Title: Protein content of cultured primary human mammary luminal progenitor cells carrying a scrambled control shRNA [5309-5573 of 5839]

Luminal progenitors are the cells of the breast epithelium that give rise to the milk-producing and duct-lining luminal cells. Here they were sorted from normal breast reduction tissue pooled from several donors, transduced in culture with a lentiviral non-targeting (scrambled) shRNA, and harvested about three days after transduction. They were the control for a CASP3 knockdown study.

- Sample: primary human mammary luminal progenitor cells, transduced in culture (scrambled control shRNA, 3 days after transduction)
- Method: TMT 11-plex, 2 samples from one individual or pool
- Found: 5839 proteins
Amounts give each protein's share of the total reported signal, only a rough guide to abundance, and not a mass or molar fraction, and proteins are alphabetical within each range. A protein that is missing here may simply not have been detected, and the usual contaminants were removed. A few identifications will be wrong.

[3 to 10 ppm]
{"symbol": "AAGAB", "protein name": "Alpha- and gamma-adaptin-binding protein p34"}
{"symbol": "ABCB7", "protein name": "Iron-sulfur clusters transporter ABCB7, mitochondrial"}
{"symbol": "ACBD6", "protein name": "Acyl-CoA-binding domain-containing protein 6"}
{"symbol": "ACTR3B", "protein name": "Actin-related protein 3B"}
{"symbol": "ADAMTS1", "protein name": "A disintegrin and metalloproteinase with thrombospondin motifs 1"}
{"symbol": "AGO3", "protein name": "Protein argonaute-3"}
{"symbol": "ALG1", "protein name": "Chitobiosyldiphosphodolichol beta-mannosyltransferase"}
{"symbol": "ALKBH3", "protein name": "Alpha-ketoglutarate-dependent dioxygenase alkB homolog 3"}
{"symbol": "AMDHD2", "protein name": "N-acetylglucosamine-6-phosphate deacetylase"}
{"symbol": "AMOTL1", "protein name": "Angiomotin-like protein 1"}
{"symbol": "ANK1", "protein name": "Ankyrin-1"}
{"symbol": "AP3S2", "protein name": "AP-3 complex subunit sigma-2"}
{"symbol": "ARB2A", "protein name": "Cotranscriptional regulator ARB2A"}
{"symbol": "AREG", "protein name": "Amphiregulin"}
{"symbol": "ARHGAP26", "protein name": "Rho GTPase-activating protein 26"}
{"symbol": "ARID4B", "protein name": "AT-rich interactive domain-containing protein 4B"}
{"symbol": "ARMC8", "protein name": "Armadillo repeat-containing protein 8"}
{"symbol": "ARMH3", "protein name": "Armadillo-like helical domain-containing protein 3"}
{"symbol": "ASF1B", "protein name": "Histone chaperone ASF1B"}
{"symbol": "ASXL1", "protein name": "Polycomb group protein ASXL1"}
{"symbol": "ATL1", "protein name": "Atlastin-1"}
{"symbol": "BCKDK", "protein name": "Branched-chain alpha-ketoacid dehydrogenase kinase"}
{"symbol": "BCL2L2", "protein name": "Bcl-2-like protein 2"}
{"symbol": "BORCS6", "protein name": "BLOC-1-related complex subunit 6"}
{"symbol": "BUD23", "protein name": "18S rRNA (guanine-N(7))-methyltransferase"}
{"symbol": "C16orf87", "protein name": "UPF0547 protein C16orf87"}
{"symbol": "C7orf25", "protein name": "UPF0415 protein C7orf25"}
{"symbol": "CAAP1", "protein name": "Caspase activity and apoptosis inhibitor 1"}
{"symbol": "CAPN5", "protein name": "Calpain-5"}
{"symbol": "CAPN7", "protein name": "Calpain-7"}
{"symbol": "CASTOR2", "protein name": "Cytosolic arginine sensor for mTORC1 subunit 2"}
{"symbol": "CBLL1", "protein name": "E3 ubiquitin-protein ligase Hakai"}
{"symbol": "CCDC92", "protein name": "Coiled-coil domain-containing protein 92"}
{"symbol": "CCNH", "protein name": "Cyclin-H"}
{"symbol": "CCNL1", "protein name": "Cyclin-L1"}
{"symbol": "CCP110", "protein name": "Centriolar coiled-coil protein of 110 kDa"}
{"symbol": "CD160", "protein name": "CD160 antigen"}
{"symbol": "CD58", "protein name": "Lymphocyte function-associated antigen 3"}
{"symbol": "CDCA5", "protein name": "Sororin"}
{"symbol": "CDH3", "protein name": "Cadherin-3"}
{"symbol": "CDK16", "protein name": "Cyclin-dependent kinase 16"}
{"symbol": "CDK5RAP1", "protein name": "Mitochondrial tRNA methylthiotransferase CDK5RAP1"}
{"symbol": "CEACAM1", "protein name": "Cell adhesion molecule CEACAM1"}
{"symbol": "CENPB", "protein name": "Major centromere autoantigen B"}
{"symbol": "CENPM", "protein name": "Centromere protein M"}
{"symbol": "CEP290", "protein name": "Centrosomal protein of 290 kDa"}
{"symbol": "CEP44", "protein name": "Centrosomal protein of 44 kDa"}
{"symbol": "CHCHD7", "protein name": "Coiled-coil-helix-coiled-coil-helix domain-containing protein 7"}
{"symbol": "CHEK2", "protein name": "Serine/threonine-protein kinase Chk2"}
{"symbol": "CHTF18", "protein name": "Chromosome transmission fidelity protein 18 homolog"}
{"symbol": "CLSTN1", "protein name": "Calsyntenin-1"}
{"symbol": "CNOT9", "protein name": "CCR4-NOT transcription complex subunit 9"}
{"symbol": "COA5", "protein name": "Cytochrome c oxidase assembly factor 5"}
{"symbol": "COBL", "protein name": "Protein cordon-bleu"}
{"symbol": "COPRS", "protein name": "Coordinator of PRMT5 and differentiation stimulator"}
{"symbol": "COX6A1", "protein name": "Cytochrome c oxidase subunit 6A1, mitochondrial"}
{"symbol": "CPNE8", "protein name": "Copine-8"}
{"symbol": "CPVL", "protein name": "Probable serine carboxypeptidase CPVL"}
{"symbol": "CUEDC2", "protein name": "CUE domain-containing protein 2"}
{"symbol": "CUSTOS", "protein name": "Protein CUSTOS"}
{"symbol": "CUTC", "protein name": "Copper homeostasis protein cutC homolog"}
{"symbol": "CWC25", "protein name": "Pre-mRNA-splicing factor CWC25 homolog"}
{"symbol": "CXCR6", "protein name": "C-X-C chemokine receptor type 6"}
{"symbol": "CYLD", "protein name": "Ubiquitin carboxyl-terminal hydrolase CYLD"}
{"symbol": "DAAM1", "protein name": "Disheveled-associated activator of morphogenesis 1"}
{"symbol": "DAGLB", "protein name": "Diacylglycerol lipase-beta"}
{"symbol": "DCAF11", "protein name": "DDB1- and CUL4-associated factor 11"}
{"symbol": "DCAF16", "protein name": "DDB1- and CUL4-associated factor 16"}
{"symbol": "DCAF6", "protein name": "DDB1- and CUL4-associated factor 6"}
{"symbol": "DDX51", "protein name": "ATP-dependent RNA helicase DDX51"}
{"symbol": "DHX35", "protein name": "Probable ATP-dependent RNA helicase DHX35"}
{"symbol": "DNAAF2", "protein name": "Protein kintoun"}
{"symbol": "DNM3", "protein name": "Dynamin-3"}
{"symbol": "DOCK1", "protein name": "Dedicator of cytokinesis protein 1"}
{"symbol": "DUSP11", "protein name": "RNA/RNP complex-1-interacting phosphatase"}
{"symbol": "ENC1", "protein name": "Ectoderm-neural cortex protein 1"}
{"symbol": "ENDOG", "protein name": "Endonuclease G, mitochondrial"}
{"symbol": "EPGN", "protein name": "Epigen"}
{"symbol": "EVI2B", "protein name": "Protein EVI2B"}
{"symbol": "FAM185A", "protein name": "Protein FAM185A"}
{"symbol": "FAM3A", "protein name": "Protein FAM3A"}
{"symbol": "FAM83D", "protein name": "Protein FAM83D"}
{"symbol": "FAM83G", "protein name": "Protein FAM83G"}
{"symbol": "FASTKD2", "protein name": "FAST kinase domain-containing protein 2, mitochondrial"}
{"symbol": "FBXL6", "protein name": "F-box/LRR-repeat protein 6"}
{"symbol": "FBXO38", "protein name": "F-box only protein 38"}
{"symbol": "FBXW11", "protein name": "F-box/WD repeat-containing protein 11"}
{"symbol": "FBXW9", "protein name": "F-box/WD repeat-containing protein 9"}
{"symbol": "FCF1", "protein name": "rRNA-processing protein FCF1 homolog"}
{"symbol": "FNTB", "protein name": "Protein farnesyltransferase subunit beta"}
{"symbol": "FST", "protein name": "Follistatin"}
{"symbol": "FZD6", "protein name": "Frizzled-6"}
{"symbol": "GABPB1", "protein name": "GA-binding protein subunit beta-1"}
{"symbol": "GCFC2", "protein name": "Intron Large complex component GCFC2"}
{"symbol": "GGA2", "protein name": "ADP-ribosylation factor-binding protein GGA2"}
{"symbol": "GGA3", "protein name": "ADP-ribosylation factor-binding protein GGA3"}
{"symbol": "GLE1", "protein name": "mRNA export factor GLE1"}
{"symbol": "GLRX2", "protein name": "Glutaredoxin-2, mitochondrial"}
{"symbol": "GMFG", "protein name": "Glia maturation factor gamma"}
{"symbol": "GSPT2", "protein name": "Eukaryotic peptide chain release factor GTP-binding subunit ERF3B"}
{"symbol": "GTF2E1", "protein name": "General transcription factor IIE subunit 1"}
{"symbol": "H2BC20P", "protein name": "Putative histone H2B type 2-C"}
{"symbol": "HDAC4", "protein name": "Histone deacetylase 4"}
{"symbol": "HDAC5", "protein name": "Histone deacetylase 5"}
{"symbol": "HDHD3", "protein name": "Haloacid dehalogenase-like hydrolase domain-containing protein 3"}
{"symbol": "HRAS", "protein name": "GTPase HRas"}
{"symbol": "HROB", "protein name": "Homologous recombination OB-fold protein"}
{"symbol": "HS2ST1", "protein name": "Heparan sulfate 2-O-sulfotransferase 1"}
{"symbol": "HSD17B7", "protein name": "3-keto-steroid reductase/17-beta-hydroxysteroid dehydrogenase 7"}
{"symbol": "INTS6", "protein name": "Integrator complex subunit 6"}
{"symbol": "ITM2B", "protein name": "Integral membrane protein 2B"}
{"symbol": "JMJD6", "protein name": "Bifunctional arginine demethylase and lysyl-hydroxylase JMJD6"}
{"symbol": "KAT7", "protein name": "Histone acetyltransferase KAT7"}
{"symbol": "KDM4A", "protein name": "Lysine-specific demethylase 4A"}
{"symbol": "KIFC3", "protein name": "Kinesin-like protein KIFC3"}
{"symbol": "KMT2B", "protein name": "Histone-lysine N-methyltransferase 2B"}
{"symbol": "KRT20", "protein name": "Keratin, type I cytoskeletal 20"}
{"symbol": "LRRC1", "protein name": "Leucine-rich repeat-containing protein 1"}
{"symbol": "LRRC8A", "protein name": "Volume-regulated anion channel subunit LRRC8A"}
{"symbol": "LUM", "protein name": "Lumican"}
{"symbol": "MASTL", "protein name": "Serine/threonine-protein kinase greatwall"}
{"symbol": "MCUR1", "protein name": "Mitochondrial calcium uniporter regulator 1"}
{"symbol": "MDK", "protein name": "Midkine"}
{"symbol": "MED18", "protein name": "Mediator of RNA polymerase II transcription subunit 18"}
{"symbol": "METTL15", "protein name": "12S rRNA N(4)-cytidine methyltransferase METTL15"}
{"symbol": "MIEF1", "protein name": "Mitochondrial ribosome and complex I assembly factor AltMIEF1"}
{"symbol": "MIF4GD", "protein name": "MIF4G domain-containing protein"}
{"symbol": "MINDY3", "protein name": "Ubiquitin carboxyl-terminal hydrolase MINDY-3"}
{"symbol": "MOCS3", "protein name": "Adenylyltransferase and sulfurtransferase MOCS3"}
{"symbol": "MPP1", "protein name": "55 kDa erythrocyte membrane protein"}
{"symbol": "MRC2", "protein name": "C-type mannose receptor 2"}
{"symbol": "MRS2", "protein name": "Magnesium transporter MRS2 homolog, mitochondrial"}
{"symbol": "MRTFA", "protein name": "Myocardin-related transcription factor A"}
{"symbol": "MSL1", "protein name": "Male-specific lethal 1 homolog"}
{"symbol": "MSMP", "protein name": "Prostate-associated microseminoprotein"}
{"symbol": "MT1B", "protein name": "Metallothionein-1B"}
{"symbol": "MTF2", "protein name": "Metal-response element-binding transcription factor 2"}
{"symbol": "MTM1", "protein name": "Myotubularin"}
{"symbol": "MTMR9", "protein name": "Myotubularin-related protein 9"}
{"symbol": "MTNAP1", "protein name": "Mitochondrial nucleoid-associated protein 1"}
{"symbol": "MTX3", "protein name": "Metaxin-3"}
{"symbol": "MYO5C", "protein name": "Unconventional myosin-Vc"}
{"symbol": "MZT2A", "protein name": "Mitotic-spindle organizing protein 2A"}
{"symbol": "NCAPH2", "protein name": "Condensin-2 complex subunit H2"}
{"symbol": "NCOA6", "protein name": "Nuclear receptor coactivator 6"}
{"symbol": "NECTIN4", "protein name": "Nectin-4"}
{"symbol": "NEMP1", "protein name": "Nuclear envelope integral membrane protein 1"}
{"symbol": "NFIA", "protein name": "Nuclear factor 1 A-type"}
{"symbol": "NME3", "protein name": "Nucleoside diphosphate kinase 3"}
{"symbol": "NUDT12", "protein name": "NAD-capped RNA hydrolase NUDT12"}
{"symbol": "NUMBL", "protein name": "Numb-like protein"}
{"symbol": "ODF2", "protein name": "Outer dense fiber protein 2"}
{"symbol": "ORC3", "protein name": "Origin recognition complex subunit 3"}
{"symbol": "ORC4", "protein name": "Origin recognition complex subunit 4"}
{"symbol": "PAAT", "protein name": "ATPase PAAT"}
{"symbol": "PAGE5", "protein name": "P antigen family member 5"}
{"symbol": "PBX2", "protein name": "Pre-B-cell leukemia transcription factor 2"}
{"symbol": "PCBP3", "protein name": "Poly(rC)-binding protein 3"}
{"symbol": "PCDH1", "protein name": "Protocadherin-1"}
{"symbol": "PDF", "protein name": "Peptide deformylase, mitochondrial"}
{"symbol": "PDRG1", "protein name": "p53 and DNA damage-regulated protein 1"}
{"symbol": "PEX3", "protein name": "Peroxisomal biogenesis factor 3"}
{"symbol": "PGK2", "protein name": "Phosphoglycerate kinase 2"}
{"symbol": "PHF1", "protein name": "PHD finger protein 1"}
{"symbol": "PIAS2", "protein name": "E3 SUMO-protein ligase PIAS2"}
{"symbol": "PIBF1", "protein name": "Progesterone-induced-blocking factor 1"}
{"symbol": "PIGK", "protein name": "GPI-anchor transamidase"}
{"symbol": "PIMREG", "protein name": "Protein PIMREG"}
{"symbol": "PIP4P2", "protein name": "Type 2 phosphatidylinositol 4,5-bisphosphate 4-phosphatase"}
{"symbol": "PPCDC", "protein name": "Phosphopantothenoylcysteine decarboxylase"}
{"symbol": "PPOX", "protein name": "Protoporphyrinogen oxidase"}
{"symbol": "PPP3CB", "protein name": "Serine/threonine-protein phosphatase 2B catalytic subunit beta isoform"}
{"symbol": "PRKD2", "protein name": "Serine/threonine-protein kinase D2"}
{"symbol": "PRMT7", "protein name": "Protein arginine N-methyltransferase 7"}
{"symbol": "PRPF38A", "protein name": "Pre-mRNA-splicing factor 38A"}
{"symbol": "PRSS23", "protein name": "Serine protease 23"}
{"symbol": "PSMC3IP", "protein name": "Homologous-pairing protein 2 homolog"}
{"symbol": "PTDSS2", "protein name": "Phosphatidylserine synthase 2"}
{"symbol": "PTPMT1", "protein name": "Phosphatidylglycerophosphatase and protein-tyrosine phosphatase 1"}
{"symbol": "PTTG1", "protein name": "Securin"}
{"symbol": "PTX3", "protein name": "Pentraxin-related protein PTX3"}
{"symbol": "PYGO2", "protein name": "Pygopus homolog 2"}
{"symbol": "RAB43", "protein name": "Ras-related protein Rab-43"}
{"symbol": "RABAC1", "protein name": "Prenylated Rab acceptor protein 1"}
{"symbol": "REPIN1", "protein name": "DNA-binding protein REPIN1"}
{"symbol": "RNF11", "protein name": "RING finger protein 11"}
{"symbol": "RNF169", "protein name": "E3 ubiquitin-protein ligase RNF169"}
{"symbol": "RPF1", "protein name": "Ribosome production factor 1"}
{"symbol": "RPL26L1", "protein name": "Ribosomal protein uL24-like"}
{"symbol": "RPP40", "protein name": "Ribonuclease P protein subunit p40"}
{"symbol": "SASS6", "protein name": "Spindle assembly abnormal protein 6 homolog"}
{"symbol": "SCAPER", "protein name": "S phase cyclin A-associated protein in the endoplasmic reticulum"}
{"symbol": "SDC4", "protein name": "Syndecan-4"}
{"symbol": "SEC61A1", "protein name": "Protein transport protein Sec61 subunit alpha isoform 1"}
{"symbol": "SELENOS", "protein name": "Selenoprotein S"}
{"symbol": "SEPHS2", "protein name": "Selenide, water dikinase 2"}
{"symbol": "SETD1A", "protein name": "Histone-lysine N-methyltransferase SETD1A"}
{"symbol": "SFRP1", "protein name": "Secreted frizzled-related protein 1"}
{"symbol": "SGO2", "protein name": "Shugoshin 2"}
{"symbol": "SGSH", "protein name": "N-sulphoglucosamine sulphohydrolase"}
{"symbol": "SHOC2", "protein name": "Leucine-rich repeat protein SHOC-2"}
{"symbol": "SIN3B", "protein name": "Paired amphipathic helix protein Sin3b"}
{"symbol": "SINHCAF", "protein name": "SIN3-HDAC complex-associated factor"}
{"symbol": "SIRT2", "protein name": "NAD-dependent protein deacetylase sirtuin-2"}
{"symbol": "SIRT6", "protein name": "NAD-dependent protein deacylase sirtuin-6"}
{"symbol": "SLC35B2", "protein name": "Adenosine 3'-phospho 5'-phosphosulfate transporter 1"}
{"symbol": "SLC39A10", "protein name": "Zinc transporter ZIP10"}
{"symbol": "SLC7A1", "protein name": "High affinity cationic amino acid transporter 1"}
{"symbol": "SLC7A6OS", "protein name": "Probable RNA polymerase II nuclear localization protein SLC7A6OS"}
{"symbol": "SMARCD1", "protein name": "SWI/SNF-related matrix-associated actin-dependent regulator of chromatin subfamily D member 1"}
{"symbol": "SMG7", "protein name": "Nonsense-mediated mRNA decay factor SMG7"}
{"symbol": "SMYD5", "protein name": "Protein-lysine N-trimethyltransferase SMYD5"}
{"symbol": "SNCA", "protein name": "Alpha-synuclein"}
{"symbol": "SP110", "protein name": "Sp110 nuclear body protein"}
{"symbol": "SP2", "protein name": "Transcription factor Sp2"}
{"symbol": "SPANXC", "protein name": "Sperm protein associated with the nucleus on the X chromosome C"}
{"symbol": "SPEN", "protein name": "Msx2-interacting protein"}
{"symbol": "SPINDOC", "protein name": "Spindlin interactor and repressor of chromatin-binding protein"}
{"symbol": "STK25", "protein name": "Serine/threonine-protein kinase 25"}
{"symbol": "SYTL1", "protein name": "Synaptotagmin-like protein 1"}
{"symbol": "TBC1D24", "protein name": "TBC1 domain family member 24"}
{"symbol": "TBC1D2B", "protein name": "TBC1 domain family member 2B"}
{"symbol": "TBPL1", "protein name": "TATA box-binding protein-like 1"}
{"symbol": "TBPL2", "protein name": "TATA box-binding protein-like 2"}
{"symbol": "THBD", "protein name": "Thrombomodulin"}
{"symbol": "THTPA", "protein name": "Thiamine-triphosphatase"}
{"symbol": "TIMM29", "protein name": "Mitochondrial import inner membrane translocase subunit Tim29"}
{"symbol": "TJP3", "protein name": "Tight junction protein ZO-3"}
{"symbol": "TMEM63B", "protein name": "Mechanosensitive cation channel TMEM63B"}
{"symbol": "TMOD2", "protein name": "Tropomodulin-2"}
{"symbol": "TPRN", "protein name": "Taperin"}
{"symbol": "TRIM11", "protein name": "E3 ubiquitin-protein ligase TRIM11"}
{"symbol": "TRIM14", "protein name": "Tripartite motif-containing protein 14"}
{"symbol": "TRIM4", "protein name": "E3 ubiquitin-protein ligase TRIM4"}
{"symbol": "TRMT13", "protein name": "tRNA:m(4)X modification enzyme TRM13 homolog"}
{"symbol": "TRNAU1AP", "protein name": "tRNA selenocysteine 1-associated protein 1"}
{"symbol": "TRPT1", "protein name": "tRNA 2'-phosphotransferase 1"}
{"symbol": "TSR2", "protein name": "Pre-rRNA-processing protein TSR2 homolog"}
{"symbol": "TUBAL3", "protein name": "Tubulin alpha chain-like 3"}
{"symbol": "TUSC3", "protein name": "Dolichyl-diphosphooligosaccharide--protein glycosyltransferase subunit TUSC3"}
{"symbol": "TUT4", "protein name": "Terminal uridylyltransferase 4"}
{"symbol": "UBE2F", "protein name": "NEDD8-conjugating enzyme UBE2F"}
{"symbol": "UBE4A", "protein name": "Ubiquitin conjugation factor E4 A"}
{"symbol": "UBR2", "protein name": "E3 ubiquitin-protein ligase UBR2"}
{"symbol": "UBTD2", "protein name": "Ubiquitin domain-containing protein 2"}
{"symbol": "UQCC6", "protein name": "Ubiquinol-cytochrome c reductase complex assembly factor 6"}
{"symbol": "USP32", "protein name": "Ubiquitin carboxyl-terminal hydrolase 32"}
{"symbol": "UTP20", "protein name": "Small subunit processome component 20 homolog"}
{"symbol": "WDR45", "protein name": "WD repeat domain phosphoinositide-interacting protein 4"}
{"symbol": "WDR54", "protein name": "WD repeat-containing protein 54"}
{"symbol": "WDR62", "protein name": "WD repeat-containing protein 62"}
{"symbol": "ZBED4", "protein name": "Zinc finger BED domain-containing protein 4"}
{"symbol": "ZBTB7A", "protein name": "Zinc finger and BTB domain-containing protein 7A"}
{"symbol": "ZHX1", "protein name": "Zinc fingers and homeoboxes protein 1"}
{"symbol": "ZNF24", "protein name": "Zinc finger protein 24"}
{"symbol": "ZNF292", "protein name": "Zinc finger protein 292"}
{"symbol": "ZNF428", "protein name": "Zinc finger protein 428"}
{"symbol": "ZNF462", "protein name": "Zinc finger protein 462"}
{"symbol": "ZNF574", "protein name": "Zinc finger protein 574"}
{"symbol": "ZNF644", "protein name": "Zinc finger protein 644"}
{"symbol": "ZNFX1", "protein name": "NFX1-type zinc finger-containing protein 1"}
{"symbol": "ZNHIT6", "protein name": "Box C/D snoRNA protein 1"}
{"symbol": "ZNRF2", "protein name": "E3 ubiquitin-protein ligase ZNRF2"}
{"symbol": "ZSCAN26", "protein name": "Zinc finger and SCAN domain-containing protein 26"}
{"symbol": "ZWINT", "protein name": "Outer kinetochore KNL1 complex subunit ZWINT"}